**Mapre2 (Microtubule-associated protein RP/EB family member 2) in Rattus norvegicus**

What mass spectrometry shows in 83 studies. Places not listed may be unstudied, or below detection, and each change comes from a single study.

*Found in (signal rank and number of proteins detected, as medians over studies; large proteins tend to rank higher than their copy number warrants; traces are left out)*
• atrial cardiomyocytes; no. 210 of 4400 (1 study)
• trigeminal ganglion; no. 450 of 4800 (1 study)
• frontal cortex; no. 520 of 5800 (2 studies, 480 to 570)
• medial amygdala; no. 510 of 4500 (1 study)
• cerebellum molecular layer; no. 560 of 5100 (1 study)
• cerebellar white matter; no. 610 of 4900 (1 study)
• cortical neurons; no. 560 of 3300 (2 studies, 260 to 870)
• hippocampus; no. 640 of 4200 (10 studies, middle half 530 to 730)
• visual cortex; no. 440 of 1900 (1 study)
• neocortex; no. 590 of 3300 (1 study)
• nucleus accumbens; no. 800 of 5900 (2 studies, 780 to 830)
• spinal cord; no. 790 of 5500 (4 studies, 550 to 2600)
• cultured neuronal cells; no. 870 of 6300 (1 study)
• brain; no. 620 of 3000 (8 studies, middle half 430 to 740)
• lateral septum; no. 890 of 3800 (1 study)
• INS-1 cells; no. 1100 of 5000 (1 study)
• INS-1 832/13 cells; no. 1000 of 3200 (1 study)
• RCS cells; no. 1200 of 3400 (1 study)
• INS-1E cells; no. 2100 of 10000 (1 study)
• spinal dorsal horn; no. 870 of 1700 (1 study)
• ovary; no. 1100 of 2400 (1 study)
• heart; no. 1000 of 2100 (11 studies, middle half 990 to 1200)
• submandibular gland; no. 1600 of 4700 (1 study)
• lung; no. 1700 of 5100 (3 studies, 1200 to 2900)
• heart left ventricle; no. 1400 of 3300 (4 studies, 1200 to 2000)
• cardiomyocytes; no. 1600 of 4000 (3 studies, 960 to 2000)
• cochlea; no. 1200 of 2000 (1 study)
• heart ventricle; no. 1200 of 2100 (1 study)
• PC12 cells; no. 1600 of 3600 (3 studies, 440 to 1700)
• bone marrow mesenchymal stromal cells; no. 2300 of 7300 (1 study)
• neurointermediate lobe of pituitary; no. 2400 of 7400 (2 studies, 2300 to 2600)
• glomerulus; no. 2300 of 6200 (1 study)
• kidney tubules; no. 2200 of 5900 (1 study)
• spleen; no. 1500 of 2600 (1 study)
• kidney; no. 2600 of 7600 (2 studies, 1000 to 4200)
• primitive heart tube; no. 2500 of 7100 (1 study)
• medial prefrontal cortex; no. 2000 of 4500 (1 study)
• heart primordium; no. 2700 of 7200 (1 study)
• cerebral cortex; no. 2000 of 3900 (1 study)
• cardiomyocyte-neuron co-culture; no. 1700 of 2500 (1 study)
• cardiac fibroblasts; no. 1900 of 2800 (1 study)
• NR8383 cells; no. 3300 of 6000 (1 study)
• liver; no. 3300 of 5600 (2 studies, 2000 to 4600)

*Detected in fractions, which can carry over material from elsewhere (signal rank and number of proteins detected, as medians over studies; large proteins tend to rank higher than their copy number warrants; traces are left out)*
• hippocampus, synaptoneurosomes; no. 270 of 3800 (1 study)
• frontal cortex, synaptosomes; no. 540 of 6700 (1 study)
• cultured neurons, membranes; no. 420 of 2300 (1 study)
• prefrontal cortex, cytosol; no. 320 of 1200 (2 studies, 320 to 330)
• INS-1E cells, cytoplasm; no. 840 of 6800 (1 study)
• striatum, membranes; no. 620 of 2400 (1 study)

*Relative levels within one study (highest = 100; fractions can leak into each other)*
• brain 100, heart 26, lung 21, spleen 12, down to liver 3
• fractions of INS-1E cells: cytoplasm 100, whole 24, nucleus 4, membranes 3

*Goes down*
• angiotumoroids of primary rat breast tumor cells co-cultured with adipose-derived microvascular fragments in low-attachment culture vs spheroids of primary rat breast tumor cells grown in low-attachment culture | angiotumoroid (tumor cells plus microvascular fragments) vs tumor cell spheroid | 1.8x (n=4)
• angiotumoroids of primary rat breast tumor cells co-cultured with adipose-derived microvascular fragments in low-attachment culture vs spheroids of rat adipose-derived microvascular fragments grown in low-attachment culture | angiotumoroid (tumor cells plus microvascular fragments) vs microvascular fragment spheroid | 1.7x (n=4)
• membrane-enriched fraction of rat L6 myoblast cell line differentiated into myotubes | 7-day myotubes vs undifferentiated myoblasts | 1.4x (n=3)
• neonatal rat ventricular myocytes in culture | Tbx18 transduction vs GFP transduction | 1.3x (n=5)
• rat RCS chondrosarcoma cells | Torin1 vs untreated, wild type | 1.9x (n=4)
• rat RCS chondrosarcoma cells | Torin1 vs untreated, Fam134a knockout | 2.8x (n=4)
• rat RCS chondrosarcoma cells | Torin1 vs untreated, Tex264 knockout | 2.5x (n=4)

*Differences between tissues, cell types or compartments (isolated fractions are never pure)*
• Rattus norvegicus brain | synaptic vesicle fraction vs synaptosome fraction | 11x lower (n=3)
• Rattus norvegicus | brain vs liver | quantified only in brain (n=3)
• Rattus norvegicus | cardiac fibroblasts vs cardiomyocytes | 4.2x lower (n=3)
• Rattus norvegicus INS-1E cells | cytoplasm vs total lysate | 2.9x higher (n=3)
• Rattus norvegicus INS-1E cells | membrane fraction vs total lysate | 11x lower (n=3)
• Rattus norvegicus INS-1E cells | nucleus vs total lysate | 6.8x lower (n=3)
• Rattus norvegicus | kidney vs lung | 2.8x lower (n=8, technical repeats)
• Rattus norvegicus | liver vs brain | 39x lower (n=8, technical repeats)
• Rattus norvegicus | skeletal muscle vs heart | 2.3x lower (n=8, technical repeats)